## Amino acids and biogenic amines in undifferentiated human induced pluripotent stem cells

Human induced pluripotent stem cells, including a wild-type line and lines lacking surfactant protein B (SFTPB), were sampled before being guided through definitive endoderm and anterior foregut endoderm toward lung progenitor cells. Cell pellets were extracted in buffered ethanol and measured with a commercial targeted kit that quantifies a fixed panel of amino acids and biogenic amines by LC-MS/MS.

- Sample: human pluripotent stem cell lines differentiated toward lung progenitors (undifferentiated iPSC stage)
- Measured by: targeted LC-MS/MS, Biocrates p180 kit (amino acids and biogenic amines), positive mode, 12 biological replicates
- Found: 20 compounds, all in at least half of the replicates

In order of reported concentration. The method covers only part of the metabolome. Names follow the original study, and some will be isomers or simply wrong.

| metabolite | found in |
| --- | --- |
| Glutamic acid | 12/12 |
| Glutamine | 11/12 |
| Proline | 12/12 |
| Serine | 12/12 |
| Threonine | 12/12 |
| Lysine | 12/12 |
| Leucine | 8/12 |
| Arginine | 12/12 |
| Isoleucine | 12/12 |
| Citrulline | 6/12 |
| Asparagine | 9/12 |
| Phenylalanine | 12/12 |
| Tyrosine | 12/12 |
| Methionine | 12/12 |
| Creatinine | 12/12 |
| Tryptophan | 12/12 |
| trans-4-Hydroxyproline | 8/12 |
| Putrescine | 8/12 |
| Spermidine | 6/12 |
| Spermine | 6/12 |

Glutamic acid and glutamine lead the list, in line with their central roles in nitrogen handling and anaplerosis in proliferating stem cells. The polyamines putrescine, spermidine and spermine are present at much lower levels. The replicates are repeated differentiations of a few cell lines, not independent individuals. Only the compounds in a predefined panel were measured.